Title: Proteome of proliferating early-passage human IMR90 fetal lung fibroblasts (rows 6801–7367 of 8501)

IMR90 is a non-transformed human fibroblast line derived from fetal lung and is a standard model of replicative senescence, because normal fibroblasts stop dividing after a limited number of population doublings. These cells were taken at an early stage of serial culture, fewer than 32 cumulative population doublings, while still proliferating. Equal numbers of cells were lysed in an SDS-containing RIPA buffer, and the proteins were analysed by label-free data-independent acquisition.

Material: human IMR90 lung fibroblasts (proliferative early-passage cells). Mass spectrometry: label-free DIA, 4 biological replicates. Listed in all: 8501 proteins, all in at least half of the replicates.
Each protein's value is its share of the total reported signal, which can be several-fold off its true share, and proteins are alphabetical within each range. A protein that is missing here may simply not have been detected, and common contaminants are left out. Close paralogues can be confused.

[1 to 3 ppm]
gene	name
ABCC10	ATP-binding cassette sub-family C member 10
ABHD6	Monoacylglycerol lipase ABHD6
ACYP2	Acylphosphatase-2
ADAM15	Disintegrin and metalloproteinase domain-containing protein 15
ADCY6	Adenylate cyclase type 6
ADCY9	Adenylate cyclase type 9
ADNP2	Activity-dependent neuroprotector homeobox protein 2
AGAP1	Arf-GAP with GTPase, ANK repeat and PH domain-containing protein 1
AGO3	Protein argonaute-3
AGPAT2	1-acyl-sn-glycerol-3-phosphate acyltransferase beta
AGTPBP1	Cytosolic carboxypeptidase 1
AKTIP	AKT-interacting protein
ANKH	Mineralization regulator ANKH
ANKRD27	Ankyrin repeat domain-containing protein 27
ANKRD39	Ankyrin repeat domain-containing protein 39
APBB2	Amyloid beta precursor protein binding family B member 2
APPBP2	Amyloid protein-binding protein 2
ARHGAP11A	Rho GTPase-activating protein 11A
ARHGAP29	Rho GTPase-activating protein 29
ARL10	ADP-ribosylation factor-like protein 10
ARVCF	Splicing regulator ARVCF
ASNSD1	Asparagine synthetase domain-containing protein 1
ATG14	Beclin 1-associated autophagy-related key regulator
AZGP1	Zinc-alpha-2-glycoprotein
B3GALNT1	UDP-GalNAc:beta-1,3-N-acetylgalactosaminyltransferase 1
BAG1	BAG family molecular chaperone regulator 1
BAIAP2L1	BAR/IMD domain-containing adapter protein 2-like 1
BBX	HMG box transcription factor BBX
BEND3	BEN domain-containing protein 3
BLOC1S4	Biogenesis of lysosome-related organelles complex 1 subunit 4
BLTP2	Bridge-like lipid transfer protein family member 2
BMP1	Bone morphogenetic protein 1
BOD1	Biorientation of chromosomes in cell division protein 1
BRIP1	Fanconi anemia group J protein
BTBD9	BTB/POZ domain-containing protein 9
C18orf32	UPF0729 protein C18orf32
C19orf47	Uncharacterized protein C19orf47
C1orf122	Uncharacterized protein C1orf122
C1QTNF3	Complement C1q tumor necrosis factor-related protein 3
C9orf40	Uncharacterized protein C9orf40
CARD6	Caspase recruitment domain-containing protein 6
CCDC186	Coiled-coil domain-containing protein 186
CCDC61	Centrosomal protein CCDC61
CCNYL1	Cyclin-Y-like protein 1
CD58	Lymphocyte function-associated antigen 3
CDC42EP2	Cdc42 effector protein 2
CDC6	Cell division control protein 6 homolog
CDCA2	Cell division cycle-associated protein 2
CDCA7L	Cell division cycle-associated 7-like protein
CDKN2C	Cyclin-dependent kinase 4 inhibitor C
CDKN3	Cyclin-dependent kinase inhibitor 3
CDO1	Cysteine dioxygenase type 1
CEND1	Cell cycle exit and neuronal differentiation protein 1
CENPL	Centromere protein L
CEP135	Centrosomal protein of 135 kDa
CEP152	Centrosomal protein of 152 kDa
CEP250	Centrosome-associated protein CEP250
CEP44	Centrosomal protein of 44 kDa
CETN3	Centrin-3
CHAC2	Glutathione-specific gamma-glutamylcyclotransferase 2
CHD9	Chromodomain-helicase-DNA-binding protein 9
CIZ1	Cip1-interacting zinc finger protein
CLOCK	Circadian locomoter output cycles protein kaput
CMC1	COX assembly mitochondrial protein homolog
CNBP	CCHC-type zinc finger nucleic acid binding protein
CNST	Consortin
COMP	Cartilage oligomeric matrix protein
COMTD1	Catechol O-methyltransferase domain-containing protein 1
COQ7	NADPH-dependent 3-demethoxyubiquinone 3-hydroxylase, mitochondrial
CORO2A	Coronin-2A
CPEB4	Cytoplasmic polyadenylation element-binding protein 4
CPTP	Ceramide-1-phosphate transfer protein
CRBN	Protein cereblon
CRIPT	Cysteine-rich PDZ-binding protein
CRTC3	CREB-regulated transcription coactivator 3
CTTNBP2	Cortactin-binding protein 2
CYP2S1	Cytochrome P450 2S1
CYRIA	CYFIP-related Rac1 interactor A
DEPDC5	GATOR1 complex protein DEPDC5
DFFB	DNA fragmentation factor subunit beta
DGCR2	Integral membrane protein DGCR2/IDD
DGKE	Diacylglycerol kinase epsilon
DGLUCY	D-glutamate cyclase, mitochondrial
DHX35	Probable ATP-dependent RNA helicase DHX35
DHX40	Probable ATP-dependent RNA helicase DHX40
DMWD	Dystrophia myotonica WD repeat-containing protein
DNAAF2	Protein kintoun
DNMT3A	DNA (cytosine-5)-methyltransferase 3A
DPH6	Diphthine--ammonia ligase
DPH7	Diphthine methyltransferase
DPY30	Protein dpy-30 homolog
DUS1L	tRNA-dihydrouridine(16/17) synthase [NAD(P)(+)]-like
DYSF	Dysferlin
EFCAB14	EF-hand calcium-binding domain-containing protein 14
EFNB2	Ephrin-B2
EGR1	Early growth response protein 1
ELK3	ETS domain-containing protein Elk-3
ENGASE	Cytosolic endo-beta-N-acetylglucosaminidase
ENTPD7	Ectonucleoside triphosphate diphosphohydrolase 7
EPHX4	Epoxide hydrolase 4
F2RL1	Proteinase-activated receptor 2
FAM234B	Protein FAM234B
FAM8A1	Protein FAM8A1
FASTKD1	FAST kinase domain-containing protein 1, mitochondrial
FASTKD3	FAST kinase domain-containing protein 3, mitochondrial
FBN2	Fibrillin-2
FBXL20	F-box/LRR-repeat protein 20
FBXL3	F-box/LRR-repeat protein 3
FBXL8	F-box/LRR-repeat protein 8
FBXO33	F-box only protein 33
FBXO6	F-box only protein 6
FGD4	FYVE, RhoGEF and PH domain-containing protein 4
FGF1	Fibroblast growth factor 1
FLRT2	Leucine-rich repeat transmembrane protein FLRT2
FMN2	Formin-2
FOXRED2	FAD-dependent oxidoreductase domain-containing protein 2
FRMD5	FERM domain-containing protein 5
FURIN	Furin
GALT	Galactose-1-phosphate uridylyltransferase
GFER	FAD-linked sulfhydryl oxidase ALR
GFRA1	GDNF family receptor alpha-1
GGNBP2	Gametogenetin-binding protein 2
GID8	Glucose-induced degradation protein 8 homolog
GMEB1	Glucocorticoid modulatory element-binding protein 1
GMIP	GEM-interacting protein
GNB2	Guanine nucleotide-binding protein G(I)/G(S)/G(T) subunit beta-2
GNPTAB	N-acetylglucosamine-1-phosphotransferase subunits alpha/beta
GNPTG	N-acetylglucosamine-1-phosphotransferase subunit gamma
GPCPD1	Glycerophosphocholine phosphodiesterase GPCPD1
GPR161	G-protein coupled receptor 161
GPX3	Glutathione peroxidase 3
GRPEL2	GrpE protein homolog 2, mitochondrial
HACE1	E3 ubiquitin-protein ligase HACE1
HEG1	Protein HEG homolog 1
HERPUD1	Homocysteine-responsive endoplasmic reticulum-resident ubiquitin-like domain member 1 protein
HPS1	BLOC-3 complex member HPS1
HPS4	BLOC-3 complex member HPS4
IFIT1	Antiviral innate immune response effector IFIT1
IFT57	Intraflagellar transport protein 57 homolog
IFT81	Intraflagellar transport protein 81 homolog
INPP4B	Inositol polyphosphate 4-phosphatase type II
INTS12	Integrator complex subunit 12
IRS2	Insulin receptor substrate 2
JAK2	Tyrosine-protein kinase JAK2
KANSL1	KAT8 regulatory NSL complex subunit 1
KANSL3	KAT8 regulatory NSL complex subunit 3
KAT8	Histone acetyltransferase KAT8
KATNBL1	KATNB1-like protein 1
KBTBD4	Kelch repeat and BTB domain-containing protein 4
KIAA0513	Uncharacterized protein KIAA0513
KIAA1191	Putative monooxygenase p33MONOX
KIAA1217	Sickle tail protein homolog
KIT	Mast/stem cell growth factor receptor Kit
KLHL36	Kelch-like protein 36
KXD1	KxDL motif-containing protein 1
L3MBTL2	Lethal(3)malignant brain tumor-like protein 2
LENG1	Leukocyte receptor cluster member 1
LPIN3	Phosphatidate phosphatase LPIN3
LRP5	Low-density lipoprotein receptor-related protein 5
MAD2L2	Mitotic spindle assembly checkpoint protein MAD2B
MARCHF3	E3 ubiquitin-protein ligase MARCHF3
MARS2	Methionine--tRNA ligase, mitochondrial
MBLAC1	Metallo-beta-lactamase domain-containing protein 1
MCFD2	Multiple coagulation factor deficiency protein 2
MCRIP2	MAPK regulated corepressor interacting protein 2
MED18	Mediator of RNA polymerase II transcription subunit 18
MED22	Mediator of RNA polymerase II transcription subunit 22
MED6	Mediator of RNA polymerase II transcription subunit 6
MELK	Maternal embryonic leucine zipper kinase
MEX3B	RNA-binding protein MEX3B
MFSD3	Major facilitator superfamily domain-containing protein 3
MLLT10	Protein AF-10
MMAA	Methylmalonic aciduria type A protein, mitochondrial
MRPS18C	Small ribosomal subunit protein bS18m
MRTFA	Myocardin related transcription factor A
MTFP1	Mitochondrial fission process protein 1
MTFR1	Mitochondrial fission regulator 1
NACC2	Nucleus accumbens-associated protein 2
NAP1L5	Nucleosome assembly protein 1-like 5
NCAM2	Neural cell adhesion molecule 2
NEFM	Neurofilament medium polypeptide
NHLRC3	NHL repeat-containing protein 3
NLRP10	NACHT, LRR and PYD domains-containing protein 10
NLRX1	NLR family member X1
NR1H2	Oxysterols receptor LXR-beta
OSBPL10	Oxysterol-binding protein-related protein 10
OSBPL6	Oxysterol-binding protein-related protein 6
PACC1	Proton-activated chloride channel
PAMR1	Inactive serine protease PAMR1
PANK3	Pantothenate kinase 3
PAPOLG	Poly(A) polymerase gamma
PARD3B	Partitioning defective 3 homolog B
PARD6G	Partitioning defective 6 homolog gamma
PARP10	Protein mono-ADP-ribosyltransferase PARP10
PARS2	Probable proline--tRNA ligase, mitochondrial
PASK	PAS domain-containing serine/threonine-protein kinase
PBLD	Phenazine biosynthesis-like domain-containing protein
PCDH7	Protocadherin 7
PCGF6	Polycomb group RING finger protein 6
PDK2	[Pyruvate dehydrogenase (acetyl-transferring)] kinase isozyme 2, mitochondrial
PDRG1	p53 and DNA damage-regulated protein 1
PDSS2	All trans-polyprenyl-diphosphate synthase PDSS2
PGPEP1	Pyroglutamyl-peptidase 1
PHAF1	Phagosome assembly factor 1
PHKA1	Phosphorylase b kinase regulatory subunit alpha, skeletal muscle isoform
PHYH	Phytanoyl-CoA dioxygenase, peroxisomal
PIGW	Glucosaminyl-phosphatidylinositol-acyltransferase PIGW
PIK3CB	Phosphatidylinositol 4,5-bisphosphate 3-kinase catalytic subunit beta isoform
PLEKHA3	Pleckstrin homology domain-containing family A member 3
PLEKHM1	Pleckstrin homology domain-containing family M member 1
PLEKHO1	Pleckstrin homology domain-containing family O member 1
PMF1	Polyamine-modulated factor 1
POLR3GL	DNA-directed RNA polymerase III subunit RPC7-like
PPP1R3D	Protein phosphatase 1 regulatory subunit 3D
PRDM10	PR domain zinc finger protein 10
PRR11	Proline-rich protein 11
PRR12	Proline-rich protein 12
PSMC3IP	Homologous-pairing protein 2 homolog
PTCD2	Pentatricopeptide repeat-containing protein 2, mitochondrial
PYROXD2	Pyridine nucleotide-disulfide oxidoreductase domain-containing protein 2
R3HDM1	R3H domain-containing protein 1
RAB11FIP2	Rab11 family-interacting protein 2
RAB30	Ras-related protein Rab-30
RALGAPA1	Ral GTPase activating protein catalytic subunit alpha 1
RC3H2	Roquin-2
RCAN1	Calcipressin-1
RDH10	Retinol dehydrogenase 10
RERE	Arginine-glutamic acid dipeptide repeats protein
RFX5	DNA-binding protein RFX5
RGL2	Ral guanine nucleotide dissociation stimulator-like 2
RHBDF1	Inactive rhomboid protein 1
RIC8B	Chaperone Ric-8B
RIT1	GTP-binding protein Rit1
RNASEL	2-5A-dependent ribonuclease
RNF115	E3 ubiquitin-protein ligase RNF115
RNF169	E3 ubiquitin-protein ligase RNF169
RNF220	E3 ubiquitin-protein ligase RNF220
RNF34	E3 ubiquitin-protein ligase RNF34
RNF8	E3 ubiquitin-protein ligase RNF8
RP9	Retinitis pigmentosa 9 protein
RPS6KB2	Ribosomal protein S6 kinase beta-2
RTN1	Reticulon-1
RYBP	RING1 and YY1-binding protein
S1PR2	Sphingosine 1-phosphate receptor 2
S1PR3	Sphingosine 1-phosphate receptor 3
SCAND1	SCAN domain-containing protein 1
SCD5	Stearoyl-CoA desaturase 5
SCLT1	Sodium channel and clathrin linker 1
SCYL3	Protein-associating with the carboxyl-terminal domain of ezrin
SDR39U1	Epimerase family protein SDR39U1
SEC61A2	Protein transport protein Sec61 subunit alpha isoform 2
SELENOK	Selenoprotein K
SEMA6D	Semaphorin-6D
SENP6	Sentrin-specific protease 6
SETD1B	Histone-lysine N-methyltransferase SETD1B
SGO2	Shugoshin 2
SGSM3	Small G protein signaling modulator 3
SH3BP2	SH3 domain-binding protein 2
SHB	SH2 domain-containing adapter protein B
SIRT3	NAD-dependent protein deacetylase sirtuin-3, mitochondrial
SKA2	Spindle and kinetochore-associated protein 2
SLC25A30	Kidney mitochondrial carrier protein 1
SLC27A3	Long-chain fatty acid transport protein 3
SLC29A3	Equilibrative nucleoside transporter 3
SLC35E2B	Solute carrier family 35 member E2B
SLC36A4	Neutral amino acid uniporter 4
SLC43A1	Large neutral amino acids transporter small subunit 3
SLC6A8	Sodium- and chloride-dependent creatine transporter 1
SLC9B2	Sodium/hydrogen exchanger 9B2
SMIM15	Small integral membrane protein 15
SMIM20	Small integral membrane protein 20
SNAP47	Synaptosomal-associated protein 47
SNX21	Sorting nexin-21
SP110	Sp110 nuclear body protein
SPINDOC	Spindlin interactor and repressor of chromatin-binding protein
SS18	Protein SSXT
SSBP2	Single-stranded DNA-binding protein 2
ST3GAL2	CMP-N-acetylneuraminate-beta-galactosamide-alpha-2,3-sialyltransferase 2
STS	Steryl-sulfatase
STXBP2	Syntaxin-binding protein 2
STXBP6	Syntaxin-binding protein 6
SUV39H2	Histone-lysine N-methyltransferase SUV39H2
SYF2	Pre-mRNA-splicing factor SYF2
TADA3	Transcriptional adapter 3
TANGO2	Transport and Golgi organization protein 2 homolog
TBC1D1	TBC1 domain family member 1
TBL1X	F-box-like/WD repeat-containing protein TBL1X
TCAF2	TRPM8 channel-associated factor 2
TCF3	Transcription factor E2-alpha
THAP12	52 kDa repressor of the inhibitor of the protein kinase
TMEM126B	Complex I assembly factor TMEM126B, mitochondrial
TMEM186	Transmembrane protein 186
TMEM19	Transmembrane protein 19
TMEM39B	Transmembrane protein 39B
TMEM44	Transmembrane protein 44
TMEM62	Transmembrane protein 62
TOPORS	E3 ubiquitin-protein ligase Topors
TRAF3	TNF receptor-associated factor 3
TRMT13	tRNA:m(4)X modification enzyme TRM13 homolog
TRMU	Mitochondrial tRNA-specific 2-thiouridylase 1
TRUB2	Pseudouridylate synthase TRUB2, mitochondrial
TSPAN10	Tetraspanin-10
TTC7A	Tetratricopeptide repeat protein 7A
TUSC2	Tumor suppressor candidate 2
TYK2	Non-receptor tyrosine-protein kinase TYK2
TYSND1	Peroxisomal leader peptide-processing protease
UBAP1	Ubiquitin-associated protein 1
UBE2Q2	Ubiquitin-conjugating enzyme E2 Q2
UBN1	Ubinuclein-1
ULK1	Serine/threonine-protein kinase ULK1
UQCRH	Cytochrome b-c1 complex subunit 6, mitochondrial
USP1	Ubiquitin carboxyl-terminal hydrolase 1
USP40	Ubiquitin carboxyl-terminal hydrolase 40
USP53	Ubiquitin carboxyl-terminal hydrolase 53
VAMP4	Vesicle-associated membrane protein 4
WDR35	WD repeat-containing protein 35
WWC3	Protein WWC3
YAF2	YY1-associated factor 2
YJU2	Splicing factor YJU2
YJU2B	Probable splicing factor YJU2B
YOD1	Ubiquitin thioesterase OTU1
ZCCHC17	Zinc finger CCHC domain-containing protein 17
ZDHHC21	Palmitoyltransferase ZDHHC21
ZDHHC8	Palmitoyltransferase ZDHHC8
ZNF316	Zinc finger protein 316
ZNF532	Zinc finger protein 532
ZNF574	Zinc finger protein 574
ZNF592	Zinc finger protein 592
ZNF644	Zinc finger protein 644
ZNHIT6	Box C/D snoRNA protein 1

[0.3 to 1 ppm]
gene	protein_name
ABCC5	ATP-binding cassette sub-family C member 5
ABRAXAS1	BRCA1-A complex subunit Abraxas 1
ACP6	Lysophosphatidic acid phosphatase type 6
ADGRA3	Adhesion G protein-coupled receptor A3
ALDH3B1	Aldehyde dehydrogenase family 3 member B1
ALKBH8	tRNA (carboxymethyluridine(34)-5-O)-methyltransferase ALKBH8
ALMS1	Centrosome-associated protein ALMS1
AP5M1	AP-5 complex subunit mu-1
ARL14EP	ARL14 effector protein
ARMC5	Armadillo repeat-containing protein 5
ARV1	Protein ARV1
ATAD5	ATPase family AAA domain-containing protein 5
ATF6B	Cyclic AMP-dependent transcription factor ATF-6 beta
ATP10D	Phospholipid-transporting ATPase VD
ATRIP	ATR-interacting protein
BICRA	BRD4-interacting chromatin-remodeling complex-associated protein
BLTP1	Bridge-like lipid transfer protein family member 1
BNC2	Zinc finger protein basonuclin-2
BRD7	Bromodomain-containing protein 7
BRF1	Transcription factor IIIB 90 kDa subunit
BTD	Biotinidase
C19orf25	UPF0449 protein C19orf25
C1orf43	Protein C1orf43
C1orf50	Uncharacterized protein C1orf50
C6orf136	Uncharacterized protein C6orf136
C7orf25	UPF0415 protein C7orf25
CACHD1	VWFA and cache domain-containing protein 1
CCDC102A	Coiled-coil domain-containing protein 102A
CCDC18	Coiled-coil domain-containing protein 18
CCP110	Centriolar coiled-coil protein of 110 kDa
CDCA5	Sororin
CDKN2AIPNL	CDKN2AIP N-terminal-like protein
CENPE	Centromere-associated protein E
CENPH	Centromere protein H
CEP350	Centrosome-associated protein 350
CEP85	Centrosomal protein of 85 kDa
CEP89	Centrosomal protein of 89 kDa
CFAP97	Cilia- and flagella-associated protein 97
CKAP2L	Cytoskeleton-associated protein 2-like
COA1	Cytochrome c oxidase assembly factor 1 homolog
COL11A1	Collagen alpha-1(XI) chain
COQ3	Ubiquinone biosynthesis O-methyltransferase, mitochondrial
COQ5	2-methoxy-6-polyprenyl-1,4-benzoquinol methylase, mitochondrial
CPA1	Carboxypeptidase A1
CPT1C	Palmitoyl thioesterase CPT1C
CRTC2	CREB-regulated transcription coactivator 2
CRYL1	Lambda-crystallin homolog
CSNK1G2	Casein kinase I isoform gamma-2
CTDSP2	Carboxy-terminal domain RNA polymerase II polypeptide A small phosphatase 2
CTDSPL	CTD small phosphatase-like protein
CUEDC1	CUE domain-containing protein 1
CYB5R2	NADH-cytochrome b5 reductase 2
DCC	Netrin receptor DCC
DDR1	Epithelial discoidin domain-containing receptor 1
DEF8	Differentially expressed in FDCP 8 homolog
DMAC1	Distal membrane-arm assembly complex protein 1
DMD	Dystrophin
DNAAF9	Dynein axonemal assembly factor 9
DOK1	Docking protein 1
DOP1A	Protein DOP1A
E2F3	Transcription factor E2F3
ECHDC3	Enoyl-CoA hydratase domain-containing protein 3, mitochondrial
EDRF1	Erythroid differentiation-related factor 1
EMC9	ER membrane protein complex subunit 9
FAM171A2	Protein FAM171A2
FANCA	Fanconi anemia group A protein
FASTK	Fas-activated serine/threonine kinase
FBXO5	F-box only protein 5
FGGY	FGGY carbohydrate kinase domain-containing protein
FIGNL1	Fidgetin-like protein 1
FOXO3	Forkhead box protein O3
GBP2	Guanylate-binding protein 2
GDAP1	Ganglioside-induced differentiation-associated protein 1
GLRX2	Glutaredoxin-2, mitochondrial
GON4L	GON-4-like protein
HACD4	Very-long-chain (3R)-3-hydroxyacyl-CoA dehydratase 4
HAL	Histidine ammonia-lyase
HDHD3	Haloacid dehalogenase-like hydrolase domain-containing protein 3
HPDL	4-hydroxyphenylpyruvate dioxygenase-like protein
HSCB	Iron-sulfur cluster co-chaperone protein HscB
ICE2	Little elongation complex subunit 2
IFFO1	Non-homologous end joining factor IFFO1
IFT70A	Intraflagellar transport protein 70A
IL4R	Interleukin-4 receptor subunit alpha
IRAG1	Inositol 1,4,5-triphosphate receptor associated 1
ISCA1	Iron-sulfur cluster assembly 1 homolog, mitochondrial
ISG20L2	Interferon-stimulated 20 kDa exonuclease-like 2
KATNIP	Katanin-interacting protein
KCTD7	BTB/POZ domain-containing protein KCTD7
KDM2B	Lysine-specific demethylase 2B
KDM6A	Lysine-specific demethylase 6A
KDM8	Bifunctional peptidase and arginyl-hydroxylase JMJD5
KIF18B	Kinesin-like protein KIF18B
KIF3C	Kinesin-like protein KIF3C
KIFC3	Kinesin-like protein KIFC3
KMT2C	Histone-lysine N-methyltransferase 2C
KSR1	Kinase suppressor of Ras 1
LAGE3	EKC/KEOPS complex subunit LAGE3
LAMA2	Laminin subunit alpha-2
LPIN2	Phosphatidate phosphatase LPIN2
LPXN	Leupaxin
LTBP3	Latent-transforming growth factor beta-binding protein 3
LYRM2	LYR motif-containing protein 2
LYSMD3	LysM and putative peptidoglycan-binding domain-containing protein 3
LZTS1	Leucine zipper putative tumor suppressor 1
MAML2	Mastermind-like protein 2
MAST4	Microtubule-associated serine/threonine-protein kinase 4
MED29	Mediator of RNA polymerase II transcription subunit 29
METTL17	Ribosome assembly protein METTL17, mitochondrial
METTL8	tRNA N(3)-cytidine methyltransferase
MIEF2	Mitochondrial dynamics protein MID49
MIER2	Mesoderm induction early response protein 2
MIS12	Protein MIS12 homolog
MMACHC	Cyanocobalamin reductase / alkylcobalamin dealkylase
MON1A	Vacuolar fusion protein MON1 homolog A
MPPE1	Metallophosphoesterase 1
MTHFR	Methylenetetrahydrofolate reductase (NADPH)
MTHFS	5-formyltetrahydrofolate cyclo-ligase
MTO1	5-taurinomethyluridine-[tRNA] synthase subunit MTO1, mitochondrial
MUS81	Structure-specific endonuclease subunit MUS81
NCR3LG1	Natural cytotoxicity triggering receptor 3 ligand 1
NDEL1	Nuclear distribution protein nudE-like 1
NDUFAF6	NADH dehydrogenase (ubiquinone) complex I, assembly factor 6
NOL3	Nucleolar protein 3
NPR3	Atrial natriuretic peptide receptor 3
NSUN6	tRNA (cytosine(72)-C(5))-methyltransferase NSUN6
NTN4	Netrin-4
NUDT12	NAD-capped RNA hydrolase NUDT12
OPLAH	5-oxoprolinase
ORAI1	Calcium release-activated calcium channel protein 1
OXSM	3-oxoacyl-[acyl-carrier-protein] synthase, mitochondrial
PABIR1	PPP2R1A-PPP2R2A-interacting phosphatase regulator 1
PCMTD1	Protein-L-isoaspartate O-methyltransferase domain-containing protein 1
PDE8A	High affinity cAMP-specific and IBMX-insensitive 3',5'-cyclic phosphodiesterase 8A
PDZRN3	E3 ubiquitin-protein ligase PDZRN3
PEX10	Peroxisome biogenesis factor 10
PEX12	Peroxisome assembly protein 12
PIGN	GPI ethanolamine phosphate transferase 1
PITPNC1	Cytoplasmic phosphatidylinositol transfer protein 1
PKNOX1	Homeobox protein PKNOX1
PKP1	Plakophilin-1
PLEKHA4	Pleckstrin homology domain-containing family A member 4
PLEKHH3	Pleckstrin homology domain-containing family H member 3
PLS1	Plastin-1
POLK	DNA polymerase kappa
POMGNT2	Protein O-linked-mannose beta-1,4-N-acetylglucosaminyltransferase 2
POU2F1	POU domain, class 2, transcription factor 1
PPM1M	Protein phosphatase 1M
PRKD3	Serine/threonine-protein kinase D3
PSD3	PH and SEC7 domain-containing protein 3
PSEN2	Presenilin-2
PUS7L	Pseudouridylate synthase PUS7L
PYROXD1	Pyridine nucleotide-disulfide oxidoreductase domain-containing protein 1
RAB38	Ras-related protein Rab-38
RAD51	DNA repair protein RAD51 homolog 1
RASSF1	Ras association domain-containing protein 1
RASSF4	Ras association domain-containing protein 4
RNF26	E3 ubiquitin-protein ligase RNF26
RNF6	E3 ubiquitin-protein ligase RNF6
ROR1	Inactive tyrosine-protein kinase transmembrane receptor ROR1
RPUSD4	Pseudouridylate synthase RPUSD4, mitochondrial
RREB1	Ras-responsive element-binding protein 1
RSRC1	Serine/Arginine-related protein 53
RUSC1	AP-4 complex accessory subunit RUSC1
SAMD11	Sterile alpha motif domain-containing protein 11
SCAPER	S phase cyclin A-associated protein in the endoplasmic reticulum
SCUBE3	Signal peptide, CUB and EGF-like domain-containing protein 3
SEMA4B	Semaphorin-4B
SHC3	SHC-transforming protein 3
SIX4	Homeobox protein SIX4
SLC35A5	UDP-sugar transporter protein SLC35A5
SLC41A1	Solute carrier family 41 member 1
SLCO3A1	Solute carrier organic anion transporter family member 3A1
SMAGP	Small cell adhesion glycoprotein
SMCR8	Guanine nucleotide exchange protein SMCR8
SNX25	Sorting nexin 25
SOD3	Extracellular superoxide dismutase [Cu-Zn]
SP2	Transcription factor Sp2
SPAG6	Sperm associated antigen 6
SPATA2L	Spermatogenesis-associated protein 2-like protein
SPRYD3	SPRY domain-containing protein 3
STEAP2	Metalloreductase STEAP2
STIMATE	Store-operated calcium entry regulator STIMATE
STK38L	Serine/threonine-protein kinase 38-like
SURF2	Surfeit locus protein 2
SVIP	Small VCP/p97-interacting protein
SYTL4	Synaptotagmin-like protein 4
TAF3	Transcription initiation factor TFIID subunit 3
TARBP1	tRNA (guanosine(18)-2'-O)-methyltransferase TARBP1
TARBP2	RISC-loading complex subunit TARBP2
TBC1D25	TBC1 domain family member 25
TBC1D7	TBC1 domain family member 7
TBC1D9	TBC1 domain family member 9
TBX5	T-box transcription factor TBX5
TCF4	Transcription factor 4
THEM4	Acyl-coenzyme A thioesterase THEM4
TLE3	Transducin-like enhancer protein 3
TMCO4	Transmembrane and coiled-coil domain-containing protein 4
TMEM106C	Transmembrane protein 106C
TMEM175	Endosomal/lysosomal proton channel TMEM175
TMEM50A	Transmembrane protein 50A
TMEM68	DGAT1/2-independent enzyme synthesizing storage lipids
TMEM98	Transmembrane protein 98
TNFRSF11B	Tumor necrosis factor receptor superfamily member 11B
TNFRSF1A	Tumor necrosis factor receptor superfamily member 1A
TOX2	TOX high mobility group box family member 2
TPCN1	Two pore channel protein 1
TRAF1	TNF receptor-associated factor 1
TRAPPC14	Trafficking protein particle complex subunit 14
TRIM13	E3 ubiquitin-protein ligase TRIM13
TRIM37	E3 ubiquitin-protein ligase TRIM37
TRIM68	E3 ubiquitin-protein ligase TRIM68
TRPM7	Transient receptor potential cation channel subfamily M member 7
TRPV4	Transient receptor potential cation channel subfamily V member 4
TSHZ3	Teashirt homolog 3
TSTD2	Thiosulfate sulfurtransferase/rhodanese-like domain-containing protein 2
TTC8	Tetratricopeptide repeat protein 8
UBTD2	Ubiquitin domain-containing protein 2
UBXN8	UBX domain-containing protein 8
UCK1	Uridine-cytidine kinase 1
UQCC3	Ubiquinol-cytochrome-c reductase complex assembly factor 3
USP3	Ubiquitin carboxyl-terminal hydrolase 3
USP38	Ubiquitin carboxyl-terminal hydrolase 38
VRK3	Serine/threonine-protein kinase VRK3
VSIG10	V-set and immunoglobulin domain-containing protein 10
WASF3	Actin-binding protein WASF3
WDR25	WD repeat-containing protein 25
WDSUB1	WD repeat, SAM and U-box domain-containing protein 1
WRAP73	WD repeat-containing protein WRAP73
WRN	Bifunctional 3'-5' exonuclease/ATP-dependent helicase WRN
ZBTB17	Zinc finger and BTB domain-containing protein 17
ZKSCAN8	Zinc finger protein with KRAB and SCAN domains 8
ZMIZ2	Zinc finger MIZ domain-containing protein 2
ZNF121	Zinc finger protein 121
ZNF444	Zinc finger protein 444
ZNF526	Zinc finger protein 526
ZWINT	Outer kinetochore KNL1 complex subunit ZWINT